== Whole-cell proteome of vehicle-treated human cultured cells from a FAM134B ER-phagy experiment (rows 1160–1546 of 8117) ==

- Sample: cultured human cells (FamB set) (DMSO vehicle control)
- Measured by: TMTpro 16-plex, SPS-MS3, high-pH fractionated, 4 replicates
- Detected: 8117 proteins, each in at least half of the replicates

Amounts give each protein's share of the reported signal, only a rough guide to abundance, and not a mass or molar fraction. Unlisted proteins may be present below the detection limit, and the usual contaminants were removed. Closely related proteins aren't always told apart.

1160. CUL4A  230 ppm
1161. ATP1B1  230 ppm
1162. POP1  230 ppm
1163. ABLIM1  230 ppm
1164. SPATS2L  230 ppm
1165. ERLIN1  230 ppm
1166. SPECC1L  230 ppm
1167. TMOD3  230 ppm
1168. VAPB  230 ppm
1169. NFKB2  220 ppm
1170. NME1  220 ppm
1171. RBM15  220 ppm
1172. ATP2B1  220 ppm
1173. DDX20  220 ppm
1174. CAPZA1  220 ppm
1175. ALDH1B1  220 ppm
1176. DSTN  220 ppm
1177. NME2  220 ppm
1178. PCYOX1  220 ppm
1179. NBN  220 ppm
1180. TRIM33  220 ppm
1181. CSNK1A1  220 ppm
1182. ITGA6  220 ppm
1183. FABP5  220 ppm
1184. YTHDF3  220 ppm
1185. PABPN1  220 ppm
1186. SRP14  220 ppm
1187. CLASP2  220 ppm
1188. RSF1  220 ppm
1189. MRPL37  220 ppm
1190. HIBCH  220 ppm
1191. EEF1A2  220 ppm
1192. ARMC8  220 ppm
1193. PPWD1  220 ppm
1194. ZC3H14  220 ppm
1195. PTCD3  220 ppm
1196. PARN  220 ppm
1197. CPSF7  220 ppm
1198. RBM27  220 ppm
1199. PKP2  220 ppm
1200. PTGES2  220 ppm
1201. KRR1  220 ppm
1202. XPNPEP1  220 ppm
1203. HAT1  220 ppm
1204. PELP1  220 ppm
1205. LACTB  220 ppm
1206. LMO7  220 ppm
1207. FAF2  220 ppm
1208. TK1  220 ppm
1209. TEX10  220 ppm
1210. TBL3  220 ppm
1211. GSS  220 ppm
1212. HDAC2  220 ppm
1213. THUMPD1  220 ppm
1214. TFIP11  220 ppm
1215. RANBP6  220 ppm
1216. ATP6V1B2  220 ppm
1217. SNX5  220 ppm
1218. GEMIN4  220 ppm
1219. RB1  220 ppm
1220. RBBP5  220 ppm
1221. ITSN2  220 ppm
1222. PLS1  220 ppm
1223. RAB18  220 ppm
1224. MAGEB2  220 ppm
1225. SLC12A2  220 ppm
1226. DHX8  210 ppm
1227. RMDN3  210 ppm
1228. GAPVD1  210 ppm
1229. MMUT  210 ppm
1230. CEP131  210 ppm
1231. UGDH  210 ppm
1232. CAT  210 ppm
1233. METTL3  210 ppm
1234. GTF3C3  210 ppm
1235. LARP7  210 ppm
1236. TOMM34  210 ppm
1237. RAD21  210 ppm
1238. DEK  210 ppm
1239. SEC61A1  210 ppm
1240. VIRMA  210 ppm
1241. FDXR  210 ppm
1242. SMG1  210 ppm
1243. ACSL1  210 ppm
1244. RMDN1  210 ppm
1245. TRIP13  210 ppm
1246. CSNK2A2  210 ppm
1247. TNPO3  210 ppm
1248. FMNL1  210 ppm
1249. ZNF516  210 ppm
1250. LSG1  210 ppm
1251. CRNKL1  210 ppm
1252. OGA  210 ppm
1253. DNAJC2  210 ppm
1254. TWF1  210 ppm
1255. EHD4  210 ppm
1256. FUS  210 ppm
1257. MRC2  210 ppm
1258. DNAJC3  210 ppm
1259. PTPN11  210 ppm
1260. EXOC8  210 ppm
1261. COPS4  210 ppm
1262. PPP6R3  210 ppm
1263. AGRN  210 ppm
1264. DARS2  210 ppm
1265. NDUFV1  210 ppm
1266. ACTC1  210 ppm
1267. ANXA4  210 ppm
1268. ASH2L  210 ppm
1269. PSMB7  210 ppm
1270. INTS13  210 ppm
1271. TACC3  210 ppm
1272. KDM3B  210 ppm
1273. PLRG1  210 ppm
1274. RAB11B  210 ppm
1275. NCBP1  210 ppm
1276. XPOT  210 ppm
1277. FYCO1  210 ppm
1278. INF2  210 ppm
1279. OSBP  210 ppm
1280. NUP50  210 ppm
1281. CPSF2  210 ppm
1282. TOMM40  210 ppm
1283. DAP3  210 ppm
1284. TKFC  210 ppm
1285. ACTR3  210 ppm
1286. CPOX  210 ppm
1287. WARS1  210 ppm
1288. ARFGEF2  210 ppm
1289. MLH1  210 ppm
1290. PACSIN2  210 ppm
1291. ELP1  210 ppm
1292. CCNB1  210 ppm
1293. HMGB2  210 ppm
1294. DPYSL3  210 ppm
1295. PCBP2  210 ppm
1296. UTP4  210 ppm
1297. ETFB  210 ppm
1298. DLST  210 ppm
1299. THADA  210 ppm
1300. RAB5C  210 ppm
1301. STXBP3  210 ppm
1302. DOCK1  210 ppm
1303. ELAVL1  210 ppm
1304. DDX6  210 ppm
1305. FHOD1  210 ppm
1306. ALDH9A1  210 ppm
1307. PSMD6  210 ppm
1308. ATXN10  210 ppm
1309. PPP1R9B  210 ppm
1310. NEXN  210 ppm
1311. EZHIP  210 ppm
1312. MRPS22  210 ppm
1313. TMED2  210 ppm
1314. YARS2  210 ppm
1315. BTAF1  210 ppm
1316. UTP18  210 ppm
1317. GRIPAP1  210 ppm
1318. LRRFIP1  210 ppm
1319. RNPEP  210 ppm
1320. HGS  210 ppm
1321. CT45A6  210 ppm
1322. PHLDB1  210 ppm
1323. RPL14  210 ppm
1324. PLK1  210 ppm
1325. RBBP6  210 ppm
1326. UMPS  210 ppm
1327. TLN2  200 ppm
1328. SCAF11  200 ppm
1329. ACOT2  200 ppm
1330. PSMA6  200 ppm
1331. RFC5  200 ppm
1332. FAF1  200 ppm
1333. ACSL3  200 ppm
1334. PPP5C  200 ppm
1335. APMAP  200 ppm
1336. HBS1L  200 ppm
1337. SDAD1  200 ppm
1338. ATM  200 ppm
1339. STAG2  200 ppm
1340. YKT6  200 ppm
1341. HSD17B11  200 ppm
1342. PLOD2  200 ppm
1343. IL18  200 ppm
1344. ZMYM2  200 ppm
1345. ATP6V1E1  200 ppm
1346. SARS1  200 ppm
1347. AHCYL1  200 ppm
1348. H1-10  200 ppm
1349. NOTCH2  200 ppm
1350. TPM4  200 ppm
1351. MRTO4  200 ppm
1352. PRPF31  200 ppm
1353. PUM1  200 ppm
1354. ZMYND8  200 ppm
1355. TMX3  200 ppm
1356. ATR  200 ppm
1357. RNH1  200 ppm
1358. CYP51A1  200 ppm
1359. SH3PXD2B  200 ppm
1360. SF3A2  200 ppm
1361. MED12  200 ppm
1362. AP1B1  200 ppm
1363. COX4I1  200 ppm
1364. NUP88  200 ppm
1365. MMS19  200 ppm
1366. RBM12  200 ppm
1367. AP2M1  200 ppm
1368. MYO5A  200 ppm
1369. MRPL44  200 ppm
1370. DSG2  200 ppm
1371. WDR44  200 ppm
1372. GDI1  200 ppm
1373. THOP1  200 ppm
1374. PRPS1  200 ppm
1375. TBRG4  200 ppm
1376. AARS2  200 ppm
1377. REXO2  200 ppm
1378. TRA2B  200 ppm
1379. RRAS2  200 ppm
1380. EXOSC7  200 ppm
1381. NMD3  200 ppm
1382. RFC4  200 ppm
1383. PLCG1  200 ppm
1384. ME2  200 ppm
1385. CYB5R3  200 ppm
1386. MFN2  200 ppm
1387. TBCD  200 ppm
1388. PALS2  200 ppm
1389. CHAF1A  200 ppm
1390. TSG101  190 ppm
1391. HTT  190 ppm
1392. COL12A1  190 ppm
1393. BAZ2A  190 ppm
1394. THOC3  190 ppm
1395. FASTKD2  190 ppm
1396. CUL3  190 ppm
1397. SRRM1  190 ppm
1398. CPT2  190 ppm
1399. MANF  190 ppm
1400. DDX51  190 ppm
1401. SMC6  190 ppm
1402. NCAPG2  190 ppm
1403. CNN3  190 ppm
1404. P4HA2  190 ppm
1405. IST1  190 ppm
1406. VPS4B  190 ppm
1407. SNX8  190 ppm
1408. SEPTIN10  190 ppm
1409. NAA35  190 ppm
1410. EPS15  190 ppm
1411. ITPR3  190 ppm
1412. MTPAP  190 ppm
1413. IFI16  190 ppm
1414. ZNF512  190 ppm
1415. PAFAH1B1  190 ppm
1416. RBM4B  190 ppm
1417. GATAD2B  190 ppm
1418. SRBD1  190 ppm
1419. SEC16A  190 ppm
1420. EED  190 ppm
1421. EXOC5  190 ppm
1422. MTHFD2  190 ppm
1423. RPL11  190 ppm
1424. PMPCB  190 ppm
1425. TSR1  190 ppm
1426. KIDINS220  190 ppm
1427. CCDC22  190 ppm
1428. DIMT1  190 ppm
1429. FKBP3  190 ppm
1430. BZW2  190 ppm
1431. SNX2  190 ppm
1432. MORC2  190 ppm
1433. KDM2A  190 ppm
1434. NOA1  190 ppm
1435. CCDC86  190 ppm
1436. SMARCAD1  190 ppm
1437. SRSF3  190 ppm
1438. LARP4  190 ppm
1439. NIFK  190 ppm
1440. KLC2  190 ppm
1441. RAP1GDS1  190 ppm
1442. KPNA4  190 ppm
1443. PRKAR2A  190 ppm
1444. KPNA1  190 ppm
1445. CYCS  190 ppm
1446. MAN2A1  190 ppm
1447. SEC22B  190 ppm
1448. STRBP  190 ppm
1449. PAPSS2  190 ppm
1450. RPL27  190 ppm
1451. SEH1L  190 ppm
1452. ARHGAP29  190 ppm
1453. PARP2  190 ppm
1454. ILVBL  190 ppm
1455. LYAR  190 ppm
1456. ADAM9  190 ppm
1457. ARID2  190 ppm
1458. POLR3A  190 ppm
1459. ACOT9  190 ppm
1460. RRS1  190 ppm
1461. NDUFS2  190 ppm
1462. SH3GL1  190 ppm
1463. SAMHD1  190 ppm
1464. HMGB3  190 ppm
1465. RTN4  190 ppm
1466. PC  190 ppm
1467. CSRP1  190 ppm
1468. DMAP1  190 ppm
1469. TRMT1L  190 ppm
1470. COPS2  190 ppm
1471. TSNAX  190 ppm
1472. FNDC3A  190 ppm
1473. SLC1A5  190 ppm
1474. SPTLC2  190 ppm
1475. TBCE  190 ppm
1476. PYCR1  190 ppm
1477. GLOD4  190 ppm
1478. PSMA4  190 ppm
1479. RAB14  190 ppm
1480. PLEKHG3  190 ppm
1481. CDC73  190 ppm
1482. SMG8  190 ppm
1483. ARID1B  190 ppm
1484. PSPC1  190 ppm
1485. POLRMT  190 ppm
1486. MRPL11  190 ppm
1487. BYSL  190 ppm
1488. CWC22  180 ppm
1489. MAP3K20  180 ppm
1490. DCAF13  180 ppm
1491. PI4K2A  180 ppm
1492. KPNA3  180 ppm
1493. BLMH  180 ppm
1494. PRIM1  180 ppm
1495. EIF2B1  180 ppm
1496. AIP  180 ppm
1497. FADS2  180 ppm
1498. SNRPA1  180 ppm
1499. CDV3  180 ppm
1500. SACM1L  180 ppm
1501. NOL6  180 ppm
1502. RABGAP1  180 ppm
1503. CLCC1  180 ppm
1504. NUSAP1  180 ppm
1505. RAP1B  180 ppm
1506. PRIM2  180 ppm
1507. CDC23  180 ppm
1508. EIF2AK4  180 ppm
1509. AATF  180 ppm
1510. IDH3B  180 ppm
1511. UACA  180 ppm
1512. EIF2B5  180 ppm
1513. CDK12  180 ppm
1514. GOPC  180 ppm
1515. WDR46  180 ppm
1516. SOD1  180 ppm
1517. CRKL  180 ppm
1518. HELLS  180 ppm
1519. SORD  180 ppm
1520. DIS3L2  180 ppm
1521. MYLK  180 ppm
1522. SCARB2  180 ppm
1523. ACOT7  180 ppm
1524. NUP37  180 ppm
1525. COTL1  180 ppm
1526. SCAF4  180 ppm
1527. UBR1  180 ppm
1528. LRRC40  180 ppm
1529. ERH  180 ppm
1530. NBAS  180 ppm
1531. TARS2  180 ppm
1532. CAV1  180 ppm
1533. DDX50  180 ppm
1534. NUP85  180 ppm
1535. NQO1  180 ppm
1536. CWF19L1  180 ppm
1537. NANS  180 ppm
1538. PHIP  180 ppm
1539. SEC13  180 ppm
1540. LSS  180 ppm
1541. PFKL  180 ppm
1542. PPP2R1B  180 ppm
1543. FUBP3  180 ppm
1544. PNP  180 ppm
1545. NDUFA10  180 ppm
1546. RALB  180 ppm